Homo sapiens EGF domain-specific O-linked N-acetylglucosamine transferase (EOGT) (entries 1 to 182 of 365)

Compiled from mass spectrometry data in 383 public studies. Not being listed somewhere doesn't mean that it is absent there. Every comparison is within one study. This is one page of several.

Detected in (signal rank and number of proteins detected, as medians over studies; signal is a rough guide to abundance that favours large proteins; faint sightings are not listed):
  HBLAK cells | no. 630 of 2400 (1 study)
  valve interstitial cells | no. 1200 of 7600 (1 study)
  fibroblasts (Homo sapiens with Human betaherpesvirus 5) | no. 1200 of 6900 (1 study)
  iPSC-derived endothelial cells | no. 1200 of 6700 (1 study)
  brain microvascular endothelial cells | no. 1200 of 4900 (5 studies, 980 to 3100)
  N/TERT-1 keratinocytes | no. 1600 of 6900 (1 study)
  umbilical vein endothelial cells | no. 1500 of 5900 (3 studies, 1100 to 3300)
  hepatic stellate cells | no. 1600 of 6400 (1 study)
  blood outgrowth endothelial cells | no. 1900 of 8300 (1 study)
  endothelial colony forming cells | no. 1900 of 8300 (1 study)
  HFFF2 cells | no. 1800 of 6700 (1 study)
  subcutaneous adipose tissue | no. 1400 of 3900 (1 study)
  mesangial cells | no. 1900 of 6800 (1 study)
  HUVEC | no. 1900 of 6500 (5 studies, 1600 to 3300)
  thoracic aorta | no. 2000 of 6800 (1 study)
  OV231 cells | no. 2100 of 7200 (1 study)
  skull | no. 1400 of 3300 (1 study)
  gingival fibroblasts (Homo sapiens with Human alphaherpesvirus 1) | no. 1800 of 5200 (1 study)
  aortic endothelial cells | no. 2000 of 6100 (2 studies, 1400 to 2500)
  skin tumor | no. 2100 of 6500 (1 study)
  endothelial cells | no. 1700 of 4300 (1 study)
  liver sinusoidal endothelial cells | no. 2200 of 6800 (1 study)
  mammary epithelial and breast cancer cell lines | no. 1700 of 4300 (1 study)
  lung endothelial cells | no. 2500 of 8500 (1 study)
  PEO1 cells | no. 2100 of 6300 (1 study)
  MelJuSo cells | no. 2200 of 6700 (1 study)
  SK-MEL-28 cells | no. 2800 of 11000 (1 study)
  kidney endothelial cells | no. 2500 of 8500 (1 study)
  HFFF2 cells (Homo sapiens with Human betaherpesvirus 5) | no. 2300 of 6800 (1 study)
  iPSC-derived microglia | no. 2200 of 6500 (3 studies, 2100 to 3200)
  astrocytes (Homo sapiens with Severe acute respiratory syndrome coronavirus 2) | no. 2100 of 5600 (1 study)
  coronary artery smooth muscle cells | no. 1800 of 4000 (1 study)
  cervical squamous cell carcinoma cells | no. 2200 of 6300 (1 study)
  DAOY cells | no. 2200 of 5900 (2 studies, 2100 to 2300)
  cardiac endothelial cells | no. 2600 of 8400 (1 study)
  pancreas | no. 2200 of 6200 (1 study)
  BT-20 cells | no. 2200 of 6000 (2 studies, 2000 to 2400)
  HT-1080 cells | no. 2600 of 8200 (3 studies, 1500 to 2600)
  bronchial epithelial cells (Homo sapiens with Severe acute respiratory syndrome-related coronavirus) | no. 2100 of 5400 (1 study)
  brain endothelial cells | no. 2700 of 8500 (1 study)
  pelvis bone marrow | no. 2100 of 5500 (1 study)
  synovial membrane | no. 2400 of 7000 (1 study)
  keratinocytes | no. 1800 of 3900 (4 studies, 1300 to 2600)
  internal thoracic artery endothelial cells | no. 1600 of 3000 (1 study)
  fibroblasts | no. 2400 of 6800 (5 studies, 1300 to 3300)
  OKF6/TERT1 cells | no. 1900 of 4100 (1 study)
  IMR-90 cells | no. 2500 of 7500 (1 study)
  hESC-derived organoids | no. 2500 of 7200 (1 study)
  lentoid bodies | no. 2800 of 8700 (1 study)
  astrocytes (Homo sapiens with Human immunodeficiency virus 1 with Severe acute respiratory syndrome coronavirus 2) | no. 2200 of 5600 (1 study)
  cultured breast cell line | no. 2500 of 6900 (1 study)
  D283 Med cells | no. 3000 of 9600 (1 study)
  limbal epithelial stem cells | no. 2000 of 4100 (1 study)
  pancreatic islets | no. 2100 of 4700 (1 study)
  liver endothelial cells | no. 2800 of 8400 (1 study)
  HFFF-TERT fibroblasts (Homo sapiens with Human betaherpesvirus 5) | no. 2600 of 7000 (2 studies, 2400 to 2800)
  HFF-1 cells (Homo sapiens with Human betaherpesvirus 5) | no. 2200 of 5100 (1 study)
  bronchial epithelial cells | no. 2100 of 4600 (2 studies, 1700 to 2500)
  vertebra bone marrow | no. 2300 of 5400 (1 study)
  urothelial cells | no. 2700 of 7500 (1 study)
  astrocytes | no. 2200 of 4800 (2 studies, 1700 to 2700)
  pericytes | no. 2600 of 6500 (1 study)
  placenta barrier model | no. 2700 of 7000 (1 study)
  kidney tubular epithelial cells | no. 3100 of 9200 (1 study)
  platelets | no. 1900 of 3500 (2 studies, 1700 to 2200)
  U-87 MG cells | no. 2800 of 7400 (3 studies, 1300 to 4900)
  luminal progenitor cells | no. 2500 of 5800 (1 study)
  EA.hy926 cells | no. 2900 of 7900 (2 studies, 2100 to 3800)
  urothelial cells (Homo sapiens with BK polyomavirus) | no. 2900 of 7500 (1 study)
  temporal artery | no. 2200 of 4200 (1 study)
  pleura | no. 2500 of 5500 (1 study)
  mesenchymal stem cells | no. 2700 of 6300 (3 studies, 1800 to 4900)
  coronary artery endothelial cells | no. 2100 of 3900 (4 studies, 840 to 2600)
  lung microvascular endothelial cells | no. 2300 of 4600 (1 study)
  MRC-5 cells | no. 2600 of 5900 (1 study)
  hTERT RPE-1 cells | no. 2700 of 6100 (2 studies, 2500 to 2900)
  lung | no. 3200 of 8800 (3 studies, 3200 to 6000)
  HD-MB03 cells | no. 2300 of 4300 (2 studies, 2000 to 2500)
  bronchial epithelial cells (Homo sapiens with Severe acute respiratory syndrome coronavirus 2) | no. 2500 of 5400 (1 study)
  MRC-5 cells (Homo sapiens with Simian adenovirus Y25 with Severe acute respiratory syndrome coronavirus 2) | no. 2700 of 5900 (1 study)
  right atrium | no. 2500 of 5200 (2 studies, 2400 to 2600)
  left atrium | no. 2600 of 5300 (1 study)
  HFF-1 cells | no. 3000 of 7200 (2 studies, 2700 to 3300)
  CuFi-5 cells | no. 2100 of 3700 (1 study)
  occipital artery | no. 2300 of 4200 (1 study)
  aortic smooth muscle cells | no. 2600 of 5300 (1 study)
  carotid atherosclerotic plaque | no. 2400 of 4400 (1 study)
  breast | no. 3100 of 7300 (1 study)
  SK-OV-3 cells | no. 2500 of 4800 (1 study)
  nasal epithelium ALI culture | no. 2400 of 4300 (1 study)
  giant cell tumor of bone cells | no. 3000 of 7000 (1 study)
  MDA-MB-231 cells | no. 2800 of 5900 (13 studies, middle half 2600 to 4300)
  RPE1 cells | no. 2600 of 5100 (2 studies, 2600 to 2700)
  fibroblasts (Homo sapiens with Murine respirovirus) | no. 3200 of 7300 (1 study)
  myocardium | no. 2900 of 6000 (1 study)
  bone marrow mesenchymal stem cells | no. 2800 of 5500 (2 studies, 2500 to 3100)
  nasal epithelium ALI culture (Homo sapiens with Severe acute respiratory syndrome coronavirus 2) | no. 2400 of 4300 (1 study)
  3D bone model | no. 2200 of 3300 (1 study)
  meninges | no. 2100 of 3100 (1 study)
  pericytes (Homo sapiens with Human immunodeficiency virus 1 with Severe acute respiratory syndrome coronavirus 2) | no. 3000 of 6500 (1 study)
  bone marrow stromal stem cells | no. 2300 of 3700 (1 study)
  OV81.2 cells | no. 3200 of 7200 (1 study)
  DKFZ-BT66 cells | no. 2900 of 5700 (1 study)
  monocyte-derived macrophages | no. 2900 of 5700 (7 studies, 1600 to 4400)
  A549 cells (Homo sapiens with Influenza A virus) | no. 3500 of 8600 (1 study)
  urothelial tumoroids | no. 2400 of 3800 (1 study)
  pericytes (Homo sapiens with Severe acute respiratory syndrome coronavirus 2) | no. 3100 of 6500 (1 study)
  H1299 cells | no. 3300 of 7500 (2 studies, 3200 to 3400)
  SK-N-BE(2) cells | no. 3300 of 7600 (1 study)
  skull bone marrow | no. 2500 of 4300 (1 study)
  skin fibroblasts | no. 2800 of 5100 (4 studies, 1600 to 3300)
  melanoma | no. 3400 of 7400 (2 studies, 2400 to 4400)
  dermal fibroblasts | no. 3000 of 5900 (5 studies, 1300 to 3600)
  PC-3 cells | no. 3800 of 9000 (1 study)
  WM239A cells | no. 3400 of 7200 (1 study)
  DKFZ-BT40 cells | no. 3000 of 5600 (1 study)
  dental pulp stem cells | no. 2700 of 4400 (1 study)
  H441 cells | no. 3600 of 7700 (2 studies, 3000 to 4200)
  osteoblasts | no. 3400 of 7100 (1 study)
  1321N1 cells | no. 4200 of 11000 (1 study)
  iPSC-derived astrocytes | no. 3400 of 6800 (3 studies, 1100 to 3600)
  HSMM-C3 cells | no. 2600 of 4100 (1 study)
  C-28/I2 cells | no. 2500 of 3800 (1 study)
  AML cells | no. 3200 of 6200 (2 studies, 3000 to 3400)
  HFFF-TERT fibroblasts (Homo sapiens with human cytomegalovirus) | no. 3500 of 7300 (1 study)
  foreskin fibroblasts | no. 3500 of 7200 (1 study)
  T24 cells | no. 3700 of 7700 (2 studies, 3300 to 4100)
  iPSC-derived cardioids | no. 2800 of 4600 (1 study)
  HCCLM3 cells | no. 3200 of 5800 (1 study)
  ARPE-19 cells | no. 3800 of 8300 (1 study)
  epidermis of skin equivalent | no. 2600 of 3700 (1 study)
  iPSC-derived cardiac cells | no. 3500 of 6800 (1 study)
  KM12L4a cells | no. 3200 of 5600 (1 study)
  MIA PaCa-2 cells | no. 3700 of 7700 (2 studies, 3500 to 3900)
  THP-1 cells | no. 3300 of 6000 (3 studies, 2500 to 4000)
  bone marrow mesenchymal stromal cells | no. 3000 of 4800 (2 studies, 2200 to 3700)
  urothelial tumor cells | no. 2600 of 3700 (1 study)
  K029A cells | no. 3500 of 6600 (1 study)
  LM2 cells | no. 3700 of 7400 (1 study)
  fibroblasts (Homo sapiens with human cytomegalovirus) | no. 3500 of 6600 (1 study)
  pancreatic stellate cells | no. 2800 of 4200 (1 study)
  THP-1 macrophages | no. 3200 of 5600 (2 studies, 2700 to 3800)
  NCI-H2030 cells | no. 3300 of 5600 (2 studies, 3000 to 3500)
  microglia | no. 3700 of 7200 (1 study)
  proximal tubular epithelial cells | no. 3500 of 6400 (1 study)
  skin | no. 3000 of 4700 (1 study)
  SaOS-2 cells | no. 3600 of 7000 (1 study)
  JJN-3 cells | no. 4000 of 8400 (1 study)
  lung tumor | no. 3600 of 6600 (2 studies, 3200 to 3900)
  451Lu cells | no. 2800 of 4000 (1 study)
  PANC-1 cells | no. 3700 of 7200 (4 studies, 3300 to 4500)
  MDA-MB-415 cells | no. 2800 of 4000 (1 study)
  MCF10A cells | no. 3800 of 7300 (4 studies, 3300 to 4600)
  K562 cells | no. 3900 of 7900 (2 studies, 3600 to 4200)
  renal proximal tubular epithelial cells | no. 3800 of 7500 (1 study)
  BE(2)-C cells | no. 3800 of 7400 (1 study)
  AGS cells | no. 3200 of 5300 (3 studies, 2500 to 4600)
  MV4-11 cells | no. 3700 of 7000 (2 studies, 3200 to 4200)
  adrenal gland | no. 3700 of 6900 (2 studies, 3400 to 4000)
  HepG2 cells | no. 4000 of 8200 (8 studies, middle half 3600 to 4500)
  LS180 cells | no. 4700 of 11000 (1 study)
  induced hepatocytes | no. 3500 of 5900 (1 study)
  glioma stem cells | no. 4200 of 8500 (2 studies, 1800 to 6600)
  renal proximal tubular epithelial cells (Homo sapiens with BK polyomavirus) | no. 4000 of 7500 (1 study)
  RKO cells | no. 3800 of 7000 (5 studies, 3000 to 5100)
  U937 cells | no. 3900 of 7300 (1 study)
  dermal microvascular endothelial cells | no. 3800 of 6700 (2 studies, 3600 to 4000)
  SUM159PT cells | no. 3600 of 6000 (4 studies, 2900 to 3700)
  tumor pericytes | no. 3500 of 5600 (1 study)
  DU145 cells | no. 3700 of 6200 (2 studies, 3600 to 3700)
  skin organoid epidermis | no. 3900 of 7100 (1 study)
  bladder cancer cell lines | no. 3300 of 4900 (1 study)
  left ventricle | no. 3700 of 6200 (3 studies, 3100 to 4000)
  induced pluripotent stem cells | no. 4200 of 7800 (8 studies, middle half 3100 to 4700)
  Huh7 cells | no. 4500 of 9000 (4 studies, 3500 to 4900)
  HUVEC-CS cells | no. 3700 of 5900 (1 study)
  LP-1 cells | no. 4300 of 8100 (1 study)
  LS1034 cells | no. 4200 of 7900 (1 study)
  pancreatic stroma | no. 3500 of 5300 (1 study)
  anterior lens capsule | no. 3500 of 5500 (1 study)
  HEK293T cells | no. 4100 of 7400 (8 studies, middle half 3200 to 4700)
  HMy2.C1R cells | no. 4200 of 7700 (1 study)